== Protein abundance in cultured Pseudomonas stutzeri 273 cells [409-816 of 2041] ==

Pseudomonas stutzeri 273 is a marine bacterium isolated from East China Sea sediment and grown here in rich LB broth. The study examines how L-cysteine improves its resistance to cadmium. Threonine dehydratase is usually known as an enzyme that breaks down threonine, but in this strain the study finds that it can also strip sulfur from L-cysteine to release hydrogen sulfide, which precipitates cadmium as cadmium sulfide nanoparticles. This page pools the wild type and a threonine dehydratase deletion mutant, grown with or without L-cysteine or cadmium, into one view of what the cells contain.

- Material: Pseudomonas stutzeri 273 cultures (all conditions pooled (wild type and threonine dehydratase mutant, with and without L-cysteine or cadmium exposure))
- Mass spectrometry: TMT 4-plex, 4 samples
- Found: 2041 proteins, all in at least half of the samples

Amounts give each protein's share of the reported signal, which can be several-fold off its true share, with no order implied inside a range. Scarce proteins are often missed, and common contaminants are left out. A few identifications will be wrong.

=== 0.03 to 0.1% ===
gene	description
A3710_21645	Thiol:disulfide interchange protein DsbD N-terminal domain-containing protein
A3710_22360	S-(hydroxymethyl)glutathione dehydrogenase
A3710_22370	Egg lysin
accA	Acetyl-coenzyme A carboxylase carboxyl transferase subunit alpha
accD	Acetyl-coenzyme A carboxylase carboxyl transferase subunit beta
amn	AMP nucleosidase
argD	Acetylornithine aminotransferase
argH	Argininosuccinate lyase
argJ	Arginine biosynthesis bifunctional protein ArgJ
aroA	3-phosphoshikimate 1-carboxyvinyltransferase
aroB	3-dehydroquinate synthase
bamA	Outer membrane protein assembly factor BamA
bioA	Adenosylmethionine-8-amino-7-oxononanoate aminotransferase
CAQ69_20885	2-hydroxy-6-oxo-2,4-heptadienoate hydrolase
CAQ69_20905	4-oxalocrotonate decarboxylase
carA	Carbamoyl-phosphate synthase small chain
CH92_00785	LysR family transcriptional regulator
CH92_02430	Thioredoxin
CH92_06870	Metal-binding protein
CH92_11030	Chemotaxis protein CheY
CH92_11215	UTP--glucose-1-phosphate uridylyltransferase
CH92_12600	YecA family protein
CH92_12645	ATPase AAA
CH92_13235	RND transporter
CH92_14180	Histidine kinase
CH92_17015	Type II secretion system protein F
CH92_17140	Sugar ABC transporter ATP-binding protein
CH92_17275	Chemotaxis protein CheY
CH92_19210	Phytoene dehydrogenase
CH92_19405	Membrane protein
CH92_20880	Phosphate transport regulator
CH92_20890	Type II secretion system protein E
cysD	Sulfate adenylyltransferase subunit 2
cysG	Siroheme synthase
dadA	D-amino acid dehydrogenase
dapB	4-hydroxy-tetrahydrodipicolinate reductase
ddl	D-alanine--D-alanine ligase
der	GTPase Der
dsbD	Thiol:disulfide interchange protein DsbD
fabA	3-hydroxydecanoyl-[acyl-carrier-protein] dehydratase
fadA	3-ketoacyl-CoA thiolase
fadH	NADPH-dependent 2,4-dienoyl-CoA reductase
flgI	Flagellar P-ring protein
ftsA	Cell division protein FtsA
ftsY	Signal recognition particle receptor FtsY
fumC	Fumarate hydratase class II
fur	Ferric uptake regulation protein
gabD	Succinate-semialdehyde dehydrogenase (NADP(+))
gcvH	Glycine cleavage system H protein
gcvT	Aminomethyltransferase
glgB	1,4-alpha-glucan branching enzyme GlgB
glmS	Glutamine--fructose-6-phosphate aminotransferase [isomerizing]
glmU	Bifunctional protein GlmU
glnD	Bifunctional uridylyltransferase/uridylyl-removing enzyme
glnE	Bifunctional glutamine synthetase adenylyltransferase/adenylyl-removing enzyme
glyA	Serine hydroxymethyltransferase
gmd	GDP-mannose 4,6-dehydratase
gpmI	2,3-bisphosphoglycerate-independent phosphoglycerate mutase
gshA	Glutamate--cysteine ligase
gshB	Glutathione synthetase
hemC	Porphobilinogen deaminase
hemF	Oxygen-dependent coproporphyrinogen-III oxidase
hemH	Ferrochelatase
hflX	GTPase HflX
hisF	Imidazole glycerol phosphate synthase subunit HisF
hisG	ATP phosphoribosyltransferase
hisS	Histidine--tRNA ligase
hldE	Bifunctional protein HldE
hscA	Chaperone protein HscA homolog
ihfA	Integration host factor subunit alpha
ilvE	Branched-chain-amino-acid aminotransferase
iscS	Cysteine desulfurase IscS
ispG	4-hydroxy-3-methylbut-2-en-1-yl diphosphate synthase (flavodoxin)
ligA	DNA ligase
lolA	Outer-membrane lipoprotein carrier protein
lptA	Lipopolysaccharide export system protein LptA
lptD	LPS-assembly protein LptD
lpxC	UDP-3-O-acyl-N-acetylglucosamine deacetylase
map	Methionine aminopeptidase
mdoG	Glucans biosynthesis protein G
merA	Mercuric reductase
merP	Periplasmic mercury ion-binding protein
mnmA	tRNA-specific 2-thiouridylase MnmA
mnmE	tRNA modification GTPase MnmE
mnmG	tRNA uridine 5-carboxymethylaminomethyl modification enzyme MnmG
murE	UDP-N-acetylmuramoyl-L-alanyl-D-glutamate--2,6-diaminopimelate ligase
mutS	DNA mismatch repair protein MutS
nadA	Quinolinate synthase A
nahM	4-hydroxy-2-oxovalerate aldolase
ndk	Nucleoside diphosphate kinase
nnrD	Multifunctional fusion protein
nudF	ADP-ribose pyrophosphatase
nusB	Transcription antitermination protein NusB
opgH	Glucans biosynthesis glucosyltransferase H
panD	Aspartate 1-decarboxylase
parC	DNA topoisomerase 4 subunit A
pdxB	Erythronate-4-phosphate dehydrogenase
pgk	Phosphoglycerate kinase
PK34_05965	Oxidoreductase
pmbA	Metalloprotease PmbA
potA	Spermidine/putrescine import ATP-binding protein PotA
ppa	Inorganic pyrophosphatase
pqqC	Pyrroloquinoline-quinone synthase
pqqE	Coenzyme PQQ synthesis protein E
prfC	Peptide chain release factor 3
prpB	2-methylisocitrate lyase
PS273GM_00040	Histidine kinase
PS273GM_00075	Ribonucleoside-diphosphate reductase subunit beta
PS273GM_00280	Chemotaxis protein
PS273GM_00380	Peptidylprolyl isomerase
PS273GM_00510	Glyoxylate/hydroxypyruvate reductase A
PS273GM_00540	Acyl-CoA dehydrogenase
PS273GM_00565	Flavohemoglobin expression-modulating QEGLA motif protein
PS273GM_00625	Ornithine carbamoyltransferase
PS273GM_01110	Hydroxyacid dehydrogenase
PS273GM_01245	Inositol-1-monophosphatase
PS273GM_01380	Cys-tRNA(Pro)/Cys-tRNA(Cys) deacylase
PS273GM_01505	HIT family hydrolase
PS273GM_01570	ATP-dependent RNA helicase HrpA
PS273GM_01580	Chemotaxis protein
PS273GM_01590	Long-chain fatty acid--CoA ligase
PS273GM_01705	2-hydroxy-3-oxopropionate reductase
PS273GM_01770	High-affinity branched-chain amino acid transport ATP-binding protein
PS273GM_01790	Xanthine dehydrogenase molybdopterin binding subunit
PS273GM_01810	GntR family transcriptional regulator
PS273GM_01830	Allantoinase
PS273GM_01920	Imelysin
PS273GM_02085	Adhesin
PS273GM_02110	Lipid A deacylase
PS273GM_02120	Molybdopterin-synthase adenylyltransferase MoeB
PS273GM_02285	Chromosome partitioning protein ParA
PS273GM_02360	Penicillin-binding protein 1B
PS273GM_02600	Phospholipid-binding protein
PS273GM_02615	Cytochrome C
PS273GM_02625	Ubiquinol-cytochrome c reductase iron-sulfur subunit
PS273GM_02670	Type IV-A pilus assembly ATPase PilB
PS273GM_02765	ABC transporter ATP-binding protein
PS273GM_02770	Arabinose 5-phosphate isomerase
PS273GM_02825	Dual-action ribosomal maturation protein DarP
PS273GM_02840	TIGR02099 family protein
PS273GM_02860	Cell shape-determining protein MreC
PS273GM_02865	Rod shape-determining protein
PS273GM_03045	TonB-dependent receptor
PS273GM_03205	Adenine deaminase
PS273GM_03215	Zinc-type alcohol dehydrogenase-like protein
PS273GM_03235	Copper-translocating P-type ATPase
PS273GM_03245	Bacterioferritin
PS273GM_03400	DUF2333 domain-containing protein
PS273GM_03425	Replicative DNA helicase
PS273GM_03490	Protein HflK
PS273GM_03565	L-arabinose-binding periplasmic protein
PS273GM_03795	HAD family hydrolase
PS273GM_03925	NAD(P)-dependent oxidoreductase
PS273GM_04065	Tryptophan synthase beta chain-like PALP domain-containing protein
PS273GM_04070	DNA alkylation response protein
PS273GM_04255	Nucleoside-diphosphate sugar epimerase
PS273GM_04285	Histidine kinase
PS273GM_04315	Phosphoserine phosphatase SerB
PS273GM_04395	Channel protein TolC
PS273GM_04660	Potassium transporter KefA
PS273GM_04795	Chemotaxis protein
PS273GM_04800	Porin domain-containing protein
PS273GM_04805	Phosphate ABC transporter substrate-binding protein
PS273GM_04810	Cyclic nucleotide-binding protein
PS273GM_04915	Methyltransferase
PS273GM_05035	Multidrug transporter
PS273GM_05040	Efflux pump membrane transporter
PS273GM_05045	Efflux transporter periplasmic adaptor subunit
PS273GM_05105	Pilus assembly protein PilG
PS273GM_05130	Bifunctional pyr operon transcriptional regulator/uracil phosphoribosyltransferase
PS273GM_05300	Peptidase M16
PS273GM_05610	DUF2383 domain-containing protein
PS273GM_05645	Thiol:disulfide interchange protein
PS273GM_05650	Cytochrome C
PS273GM_05695	Xaa-Pro aminopeptidase
PS273GM_05780	Amino acid ABC transporter substrate-binding protein
PS273GM_06000	Formate dehydrogenase subunit alpha
PS273GM_06025	Thioesterase
PS273GM_06065	Ribosomal subunit interface protein
PS273GM_06105	Nitroreductase
PS273GM_06215	Osmotically inducible protein OsmC
PS273GM_06335	Glycoside hydrolase family 43
PS273GM_06355	dTDP-glucose 4,6-dehydratase
PS273GM_06435	Spermidine/putrescine ABC transporter substrate-binding protein PotF
PS273GM_06500	PAS domain-containing sensor histidine kinase
PS273GM_06570	IclR family transcriptional regulator
PS273GM_06585	Pimeloyl-CoA dehydrogenase small subunit
PS273GM_06715	Cation transporter
PS273GM_06740	Sensor protein
PS273GM_06850	Four-helix bundle copper-binding protein
PS273GM_06975	Nucleotidyltransferase
PS273GM_07190	histidine kinase
PS273GM_07435	Chromosome partitioning protein ParB
PS273GM_07475	DNA polymerase III subunit beta
PS273GM_07945	Potassium transporter
PS273GM_07960	Glutathione-dependent disulfide-bond oxidoreductase
PS273GM_08230	LOG family protein
PS273GM_08275	NAD(P) transhydrogenase subunit beta
PS273GM_08335	Histidine kinase
PS273GM_08645	DUF4440 domain-containing protein
PS273GM_08660	C4-dicarboxylate ABC transporter
PS273GM_08680	Universal stress protein UspA
PS273GM_08685	Fatty acid methyltransferase
PS273GM_08720	DNA helicase
PS273GM_08725	Diguanylate cyclase
PS273GM_08730	U32 family peptidase
PS273GM_08765	Diaminobutyrate acetyltransferase
PS273GM_09315	Histidine kinase
PS273GM_09465	Two-component system response regulator
PS273GM_09580	Acyl-CoA dehydrogenase
PS273GM_09690	Exodeoxyribonuclease III
PS273GM_09775	3-hydroxyacyl-CoA dehydrogenase
PS273GM_09780	Chemotaxis protein
PS273GM_09855	Glyceraldehyde-3-phosphate dehydrogenase
PS273GM_09865	Alcohol dehydrogenase
PS273GM_10145	Twin-arginine translocation pathway signal protein
PS273GM_10410	Heme biosynthesis protein HemY
PS273GM_10435	ABC transporter ATP-binding protein
PS273GM_10470	Delta-aminolevulinic acid dehydratase
PS273GM_10480	Exopolyphosphatase
PS273GM_10550	Pilus assembly protein PilP
PS273GM_10700	O-acetylhomoserine aminocarboxypropyltransferase
PS273GM_10885	Anthranilate synthase component 2
PS273GM_10920	Histidine triad nucleotide-binding protein
PS273GM_11265	Energy transducer TonB
PS273GM_11400	Molybdopterin molybdenumtransferase MoeA
PS273GM_11595	Glycine/betaine ABC transporter substrate-binding protein
PS273GM_11695	Hybrid-cluster NAD(P)-dependent oxidoreductase
PS273GM_11835	GTP-binding protein
PS273GM_11875	Endopeptidase La
PS273GM_11895	Peptidyl-prolyl cis-trans isomerase
PS273GM_12270	Phenylalanine-4-hydroxylase
PS273GM_12445	Cytochrome C biogenesis protein CcsA
PS273GM_12935	DUF1016 domain-containing protein
PS273GM_13065	XRE family transcriptional regulator
PS273GM_13295	4Fe-4S ferredoxin
PS273GM_13480	DUF748 domain-containing protein
PS273GM_13640	Serine/threonine protein kinase
PS273GM_13665	Lipoprotein
PS273GM_13680	Glycerol acyltransferase
PS273GM_13720	Glycerate dehydrogenase
PS273GM_13730	Long-chain fatty acid--CoA ligase
PS273GM_13780	12-oxophytodienoate reductase
PS273GM_13960	Mannose-1-phosphate guanylyltransferase/mannose-6-phosphate isomerase
PS273GM_14005	Carboxylesterase
PS273GM_14040	Organic hydroperoxide resistance protein
PS273GM_14130	Homoserine dehydrogenase
PS273GM_14225	DUF305 domain-containing protein
PS273GM_14250	L-aspartate oxidase
PS273GM_14265	RNA polymerase subunit sigma
PS273GM_14610	NADH oxidase
PS273GM_14630	2-hydroxymuconic semialdehyde dehydrogenase
PS273GM_14705	Benzaldehyde dehydrogenase
PS273GM_14725	Aromatic hydrocarbon degradation protein
PS273GM_15005	2-hydroxy-3-oxopropionate reductase
PS273GM_15260	Sel1 repeat family protein
PS273GM_15280	Glucose dehydrogenase
PS273GM_15300	Lipopolysaccharide biosynthesis protein
PS273GM_15305	UDP-glucose 6-dehydrogenase
PS273GM_15400	Polysaccharide pyruvyl transferase domain-containing protein
PS273GM_15450	Damage-inducible protein CinA
PS273GM_15475	Xylulose 5-phosphate 3-epimerase
PS273GM_15735	S-formylglutathione hydrolase
PS273GM_15745	Transcriptional regulator
PS273GM_15820	Universal stress protein
PS273GM_15830	Probable transcriptional regulatory protein PS273GM_15830
PS273GM_15840	Chemotaxis protein
PS273GM_15910	Phenazine biosynthesis protein PhzF
PS273GM_16100	Pseudouridine synthase
PS273GM_16295	DUF2066 domain-containing protein
PS273GM_16315	NAD(P)H dehydrogenase (quinone)
PS273GM_16340	Lipoprotein
PS273GM_16350	Porin
PS273GM_16405	Protein TolQ
PS273GM_16830	Pilus (MSHA type) biogenesis protein MshL
PS273GM_16965	RNA helicase
PS273GM_17020	UDP-N-acetylglucosamine 2-epimerase
PS273GM_17025	Glycosyltransferase WbuB
PS273GM_17040	Aminotransferase
PS273GM_17100	Enoyl-CoA hydratase
PS273GM_17125	Peptidase S9
PS273GM_17150	PasA protein
PS273GM_17245	Short-chain dehydrogenase
PS273GM_17445	Peptidase S41
PS273GM_17545	GNAT family acetyltransferase
PS273GM_17550	Asparagine synthase (Glutamine-hydrolyzing)
PS273GM_17590	DUF2059 domain-containing protein
PS273GM_17775	ABC transporter ATP-binding protein
PS273GM_17785	Universal stress protein
PS273GM_17845	Glutathione S-transferase
PS273GM_18040	Glyceraldehyde-3-phosphate dehydrogenase
PS273GM_18085	Maltoporin
PS273GM_18095	Transcriptional regulator HexR
PS273GM_18105	6-phosphogluconolactonase
PS273GM_18125	YciK family oxidoreductase
PS273GM_18550	ABC transporter substrate-binding protein
PS273GM_18645	Cytochrome c oxidase, cbb3-type subunit II
PS273GM_18780	LysR family transcriptional regulator
PS273GM_18815	Sugar ABC transporter substrate-binding protein
PS273GM_18825	Fructokinase
PS273GM_18915	DNA-binding protein HU
PS273GM_18995	Ferrous iron transporter B
PS273GM_19015	Short-chain dehydrogenase
PS273GM_19040	Quinone oxidoreductase
PS273GM_19130	Diguanylate cyclase
PS273GM_19185	Universal stress protein UspA
PS273GM_19200	Peptidyl-prolyl cis-trans isomerase
PS273GM_19330	Efflux transporter periplasmic adaptor subunit
PS273GM_19355	RND transporter
PS273GM_19380	Alcohol dehydrogenase
PS273GM_19485	Glycogen debranching enzyme GlgX
PS273GM_19515	Ompetence-damaged protein
PS273GM_19565	Glutathione-disulfide reductase
PS273GM_19925	Cytochrome c-550 PedF
PS273GM_20015	GfdT protein
PS273GM_20030	Helix-turn-helix-type transcriptional regulator
PS273GM_20160	Class V aminotransferase
PS273GM_20435	Crotonase
PS273GM_20505	3-hydroxy-2-methylbutyryl-CoA dehydrogenase
PS273GM_20540	ABC transporter ATP-binding protein
PS273GM_20555	Alkyl hydroperoxide reductase AhpD
PS273GM_20575	Gamma-carboxygeranoyl-CoA hydratase
PS273GM_20590	Hydroxymethylglutaryl-CoA lyase
PS273GM_20600	Succinyl-CoA--3-ketoacid-CoA transferase
PS273GM_20645	Phosphoglucomutase, alpha-D-glucose phosphate-specific
PS273GM_20770	Chemotaxis protein
PS273GM_20860	Efflux transporter periplasmic adaptor subunit
PS273GM_20980	Peptide-binding protein
PS273GM_20990	Polyvinylalcohol dehydrogenase
PS273GM_21070	Peptidyl-prolyl cis-trans isomerase
PS273GM_21195	Peptide ABC transporter substrate-binding protein
PS273GM_21255	Glycosyl transferase family 3 N-terminal domain-containing protein
PS273GM_21260	Glutathione-dependent reductase
PS273GM_21420	Putative phosphoenolpyruvate synthase regulatory protein
PS273GM_21425	Putative AcnD-accessory protein PrpF
PS273GM_21445	GntR family transcriptional regulator
PS273GM_21555	Chemotaxis protein
PS273GM_21860	Deoxyguanosinetriphosphate triphosphohydrolase-like protein
PS273GM_22180	Peptigoglycan-binding protein LysM
PS273GM_22365	Oxaloacetate decarboxylase subunit alpha
PS273GM_22420	Peptidase M61 catalytic domain-containing protein
PS273GM_22430	Uncharacterized protein
PS273GM_22590	Cytochrome d terminal oxidase subunit 1
PS273GM_22635	Renalase
PS273GM_22725	Glutathione peroxidase
PS273GM_22780	C-type cytochrome biogenesis protein CcmI
PS273GM_22825	Flagellar hook-length control protein FliK
PS273GM_22845	Chemotaxis protein CheW
PS273GM_22880	Protein phosphatase CheZ
PS273GM_22895	Site-determining protein
PS273GM_23010	Short-chain dehydrogenase
PS273GM_23055	Amino acid ABC transporter substrate-binding protein
PS273GM_23060	Electron transfer flavoprotein subunit beta
PSTAB_2468	Zinc-type alcohol dehydrogenase-like protein
purC	Phosphoribosylaminoimidazole-succinocarboxamide synthase
purF	Amidophosphoribosyltransferase
purT	Formate-dependent phosphoribosylglycinamide formyltransferase
pyrB	Aspartate carbamoyltransferase
pyrD	Dihydroorotate dehydrogenase (quinone)
pyrG	CTP synthase
pyrH	Uridylate kinase
recB	RecBCD enzyme subunit RecB
recD	RecBCD enzyme subunit RecD
ribA	GTP cyclohydrolase-2
ribB	3,4-dihydroxy-2-butanone 4-phosphate synthase
ribH	6,7-dimethyl-8-ribityllumazine synthase
rlmJ	Ribosomal RNA large subunit methyltransferase J
rlmL	Ribosomal RNA large subunit methyltransferase K/L
rmf	Ribosome modulation factor
rpiA	Ribose-5-phosphate isomerase A
rplC	50S ribosomal protein L3
rplM	50S ribosomal protein L13
rplQ	50S ribosomal protein L17
rplR	50S ribosomal protein L18
rplS	50S ribosomal protein L19
rplT	50S ribosomal protein L20
rplX	50S ribosomal protein L24
rplY	50S ribosomal protein L25
rpmA	50S ribosomal protein L27
rpmB	50S ribosomal protein L28
rpoD	RNA polymerase sigma factor RpoD
rpsF	30S ribosomal protein S6
rpsI	30S ribosomal protein S9
rpsM	30S ribosomal protein S13
rpsN	30S ribosomal protein S14
rpsT	30S ribosomal protein S20
rsgA	Small ribosomal subunit biogenesis GTPase RsgA
rsmA	Ribosomal RNA small subunit methyltransferase A
rsmI	Ribosomal RNA small subunit methyltransferase I
secB	Protein-export protein SecB
selD	Selenide, water dikinase
selU	tRNA 2-selenouridine synthase
serS	Serine--tRNA ligase
smc	Chromosome partition protein Smc
tatA	Sec-independent protein translocase protein TatA
thiG	Thiazole synthase
thrS	Threonine--tRNA ligase
tldD	Metalloprotease TldD
tpx	Thiol peroxidase
trpE	Anthranilate synthase component 1
truB	tRNA pseudouridine synthase B
tyrS	Tyrosine--tRNA ligase
ubiB	Probable protein kinase UbiB
ubiE	Ubiquinone/menaquinone biosynthesis C-methyltransferase UbiE
ubiG	Ubiquinone biosynthesis O-methyltransferase
uvrA	UvrABC system protein A
yidC	Membrane protein insertase YidC
zapE	Cell division protein ZapE